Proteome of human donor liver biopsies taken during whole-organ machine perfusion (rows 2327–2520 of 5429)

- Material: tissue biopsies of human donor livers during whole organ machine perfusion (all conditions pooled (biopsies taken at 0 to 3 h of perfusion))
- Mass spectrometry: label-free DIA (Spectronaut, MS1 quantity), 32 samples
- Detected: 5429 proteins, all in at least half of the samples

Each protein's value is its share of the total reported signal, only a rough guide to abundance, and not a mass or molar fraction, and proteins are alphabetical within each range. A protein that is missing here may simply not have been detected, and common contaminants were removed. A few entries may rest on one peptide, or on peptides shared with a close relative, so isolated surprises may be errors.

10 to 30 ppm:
- ABCB4, Phosphatidylcholine translocator ABCB4
- ABCB7, Iron-sulfur clusters transporter ABCB7, mitochondrial
- ABCB8, Mitochondrial potassium channel ATP-binding subunit
- ABHD11, sn-1-specific diacylglycerol lipase ABHD11
- ACBD3, Golgi resident protein GCP60
- ACTL6A, Actin-like protein 6A
- ACY3, N-acyl-aromatic-L-amino acid amidohydrolase (carboxylate-forming)
- ADPRS, ADP-ribosylhydrolase ARH3
- AHNAK2, Protein AHNAK2
- AKT2, RAC-beta serine/threonine-protein kinase
- ALCAM, CD166 antigen
- ALG6, Dolichyl pyrophosphate Man9GlcNAc2 alpha-1,3-glucosyltransferase
- ANP32E, Acidic leucine-rich nuclear phosphoprotein 32 family member E
- ANXA3, Annexin A3
- AREL1, Apoptosis-resistant E3 ubiquitin protein ligase 1
- ARFIP1, Arfaptin-1
- ARL8B, ADP-ribosylation factor-like protein 8B
- ARMC1, Armadillo repeat-containing protein 1
- ARMCX3, Armadillo repeat-containing X-linked protein 3
- ARRB1, Beta-arrestin-1
- ARSA, Arylsulfatase A
- ARSB, Arylsulfatase B
- ATAD1, Outer mitochondrial transmembrane helix translocase
- ATP11C, Phospholipid-transporting ATPase IG
- ATP6V0A1, V-type proton ATPase 116 kDa subunit a 1
- ATP6V0D1, V-type proton ATPase subunit d 1
- BCO2, Carotenoid-cleaving dioxygenase, mitochondrial
- BUB3, Mitotic checkpoint protein BUB3
- C1QB, Complement C1q subcomponent subunit B
- CAPN5, Calpain-5
- CBFB, Core-binding factor subunit beta
- CCDC22, Coiled-coil domain-containing protein 22
- CCDC25, Coiled-coil domain-containing protein 25
- CCDC51, Mitochondrial potassium channel
- CD151, CD151 antigen
- CGN, Cingulin
- CHMP1B, Charged multivesicular body protein 1b
- CISD1, CDGSH iron-sulfur domain-containing protein 1
- CLPTM1L, Lipid scramblase CLPTM1L
- COL3A1, Collagen alpha-1(III) chain
- COMMD1, COMM domain-containing protein 1
- COPS4, COP9 signalosome complex subunit 4
- CPN2, Carboxypeptidase N subunit 2
- CPPED1, Serine/threonine-protein phosphatase CPPED1
- CREG1, Protein CREG1
- CTNNBL1, Beta-catenin-like protein 1
- CYP2C19, Cytochrome P450 2C19
- CYRIB, CYFIP-related Rac1 interactor B
- DCAF11, DDB1- and CUL4-associated factor 11
- DCTD, Deoxycytidylate deaminase
- DHRS2, Dehydrogenase/reductase SDR family member 2, mitochondrial
- DNAJC8, DnaJ homolog subfamily C member 8
- ECPAS, Proteasome adapter and scaffold protein ECM29
- EEFSEC, Selenocysteine-specific elongation factor
- ELMO1, Engulfment and cell motility protein 1
- EPB42, Protein 4.2
- EPM2A, Laforin
- ESYT2, Extended synaptotagmin-2
- EWSR1, RNA-binding protein EWS
- F11R, Junctional adhesion molecule A
- F12, Coagulation factor XII
- F7, Coagulation factor VII
- FABP5, Fatty acid-binding protein 5
- FAM98B, Protein FAM98B
- FERMT3, Fermitin family homolog 3
- G3BP1, Ras GTPase-activating protein-binding protein 1
- GATD1, Glutamine amidotransferase-like class 1 domain-containing protein 1
- GHDC, GH3 domain-containing protein
- GLRX3, Glutaredoxin-3
- GMPS, GMP synthase [glutamine-hydrolyzing]
- GNA13, Guanine nucleotide-binding protein subunit alpha-13
- GNB4, Guanine nucleotide-binding protein subunit beta-4
- GNL1, Guanine nucleotide-binding protein-like 1
- GNPNAT1, Glucosamine 6-phosphate N-acetyltransferase
- GNS, N-acetylglucosamine-6-sulfatase
- GORASP2, Golgi reassembly-stacking protein 2
- GPR89A/GPR89B, Golgi pH regulator A
- GRB2, Growth factor receptor-bound protein 2
- GSTT2/GSTT2B, Glutathione S-transferase theta-2
- GTF2I, General transcription factor II-I
- H3-3A, Histone H3.3
- HK3, Hexokinase-3
- HLA-DPB1, HLA class II histocompatibility antigen, DP beta 1 chain
- HMGA1, High mobility group protein HMG-I/HMG-Y
- HOOK1, Protein Hook homolog 1
- HUWE1, E3 ubiquitin-protein ligase HUWE1
- IFI30, Gamma-interferon-inducible lysosomal thiol reductase
- IGSF8, Immunoglobulin superfamily member 8
- INF2, Inverted formin-2
- INPP1, Inositol polyphosphate 1-phosphatase
- ITIH2, Inter-alpha-trypsin inhibitor heavy chain H2
- KIF5B, Kinesin-1 heavy chain
- LANCL2, LanC-like protein 2
- LCN2, Neutrophil gelatinase-associated lipocalin
- LMO7, LIM domain only protein 7
- LRRC40, Leucine-rich repeat-containing protein 40
- LYN, Tyrosine-protein kinase Lyn
- MAPK3, Mitogen-activated protein kinase 3
- MAPRE1, Microtubule-associated protein RP/EB family member 1
- MCEE, Methylmalonyl-CoA epimerase, mitochondrial
- MECR, Enoyl-[acyl-carrier-protein] reductase, mitochondrial
- METAP1, Methionine aminopeptidase 1
- MMACHC, Cyanocobalamin reductase / alkylcobalamin dealkylase
- MME, Neprilysin
- MNDA, Myeloid cell nuclear differentiation antigen
- MRPS18B, Small ribosomal subunit protein mS40
- MST1, Hepatocyte growth factor-like protein
- MT-ND1, NADH-ubiquinone oxidoreductase chain 1
- MTPN, Myotrophin
- MTX1, Metaxin-1
- MX1, Interferon-induced GTP-binding protein Mx1
- MYO1D, Unconventional myosin-Id
- NAAA, N-acylethanolamine-hydrolyzing acid amidase
- NARS2, Asparaginyl-tRNA synthetase
- NCSTN, Nicastrin
- NDST2, Bifunctional heparan sulfate N-deacetylase/N-sulfotransferase 2
- NECAP2, Adaptin ear-binding coat-associated protein 2
- NEU1, Sialidase-1
- NIF3L1, NIF3-like protein 1
- NOMO3/NOMO2, BOS complex subunit NOMO3
- NOP56, Nucleolar protein 56
- NUP93, Nuclear pore complex protein Nup93
- OR10T2, Olfactory receptor 10T2
- OXA1L, Mitochondrial inner membrane protein OXA1L
- OXSR1, Serine/threonine-protein kinase OSR1
- P2RX4, P2X purinoceptor 4
- P3H1, Prolyl 3-hydroxylase 1
- PCM1, Pericentriolar material 1 protein
- PEPD, Xaa-Pro dipeptidase
- PIN1, Peptidyl-prolyl cis-trans isomerase NIMA-interacting 1
- PIPSL, Putative PIP5K1A and PSMD4-like protein
- PKP2, Plakophilin-2
- PLA2G12B, Group XIIB secretory phospholipase A2-like protein
- PLCD1, 1-phosphatidylinositol 4,5-bisphosphate phosphodiesterase delta-1
- PLPP3, Phospholipid phosphatase 3
- PML, Protein PML
- PPID, Peptidyl-prolyl cis-trans isomerase D
- PRAF2, PRA1 family protein 2
- PRKAR1B, cAMP-dependent protein kinase type I-beta regulatory subunit
- PROS1, Vitamin K-dependent protein S
- PRPF4, U4/U6 small nuclear ribonucleoprotein Prp4
- PRRC1, Protein PRRC1
- PSPH, Phosphoserine phosphatase
- PTP4A1, Protein tyrosine phosphatase type IVA 1
- PURA, Transcriptional activator protein Pur-alpha
- PYCR3, Pyrroline-5-carboxylate reductase 3
- PYM1, Partner of Y14 and mago
- RBX1, E3 ubiquitin-protein ligase RBX1
- RHEB, GTP-binding protein Rheb
- RPS6KA3, Ribosomal protein S6 kinase alpha-3
- RTRAF, RNA transcription, translation and transport factor protein
- RUVBL2, RuvB-like 2
- S100A6, Protein S100-A6
- SAA2, Serum amyloid A-2 protein
- SCRIB, Protein scribble homolog
- SEC14L4, SEC14-like protein 4
- SELENOF, Selenoprotein F
- SERPINF2, Alpha-2-antiplasmin
- SH3GLB1, Endophilin-B1
- SHTN1, Shootin-1
- SIAE, Sialate O-acetylesterase
- SKIC8, Superkiller complex protein 8
- SLC16A7, Monocarboxylate transporter 2
- SMARCA5, SWI/SNF-related matrix-associated actin-dependent regulator of chromatin subfamily A member 5
- SMC2, Structural maintenance of chromosomes protein 2
- SNX17, Sorting nexin-17
- SRP14, Signal recognition particle 14 kDa protein
- STRN4, Striatin-4
- SYK, Tyrosine-protein kinase SYK
- SYNE2, Nesprin-2
- TAPBP, Tapasin
- TBC1D9B, TBC1 domain family member 9B
- THYN1, Thymocyte nuclear protein 1
- TIMM21, Mitochondrial import inner membrane translocase subunit Tim21
- TMEM165, Putative divalent cation/proton antiporter TMEM165
- TMUB1, Transmembrane and ubiquitin-like domain-containing protein 1
- TOM1L1, TOM1-like protein 1
- TOP1, DNA topoisomerase 1
- TOP2B, DNA topoisomerase 2-beta
- TOR1A, Torsin-1A
- TOR1B, Torsin-1B
- TSPAN4, Tetraspanin-4
- TSPAN9, Tetraspanin-9
- TUBA3E, Tubulin alpha-3E chain
- TUBB4A, Tubulin beta-4A chain
- UBA2, SUMO-activating enzyme subunit 2
- UBE2M, NEDD8-conjugating enzyme Ubc12
- UBR4, E3 ubiquitin-protein ligase UBR4
- UFC1, Ubiquitin-fold modifier-conjugating enzyme 1
- VPS25, Vacuolar protein-sorting-associated protein 25
- VPS26A, Vacuolar protein sorting-associated protein 26A
- WDR11, WD repeat-containing protein 11
- WDR77, Methylosome protein WDR77
- YIPF3, Protein YIPF3